== orc-3 – ORC (Origin Recognition Complex) subunit, Caenorhabditis elegans ==

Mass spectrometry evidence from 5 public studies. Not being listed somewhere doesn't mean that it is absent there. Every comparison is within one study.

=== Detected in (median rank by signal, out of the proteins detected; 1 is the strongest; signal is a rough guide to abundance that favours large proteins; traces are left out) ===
* whole body	rank 2400 of 5200 (2 studies, 1400 to 3400)
* whole animal	rank 3200 of 6000 (1 study)
* young adult	rank 3600 of 5400 (1 study)

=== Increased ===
* cisplatin (300 ug/ml, 6 h) vs untreated, in sek-1 mutants — 1-day-old adult Caenorhabditis elegans sek-1 mutant worms — 1.5-fold (n=4)

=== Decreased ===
* UV-B (60 mJ/cm2, 6 h) vs mock treatment — whole L1 larvae of Caenorhabditis elegans (wild type N2) — 2-fold (n=5)
* UV-B (60 mJ/cm2, 6 h) vs mock treatment — whole L1 larvae of Caenorhabditis elegans lin-52(n771) mutants — 2.2-fold (n=5)